## TGGT1_273870 SWI2/SNF2 ISWI-like (AT hook) in Toxoplasma gondii

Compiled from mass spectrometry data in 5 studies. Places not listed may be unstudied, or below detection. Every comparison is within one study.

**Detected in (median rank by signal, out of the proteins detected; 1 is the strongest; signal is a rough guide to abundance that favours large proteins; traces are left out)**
- tachyzoites — no. 640 of 4400 (3 studies, 310 to 680)
- cultured cells — no. 640 of 2600 (1 study)

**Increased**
- Toxoplasma gondii infection vs uninfected [cultured human cells]: quantified only in infected (n=6)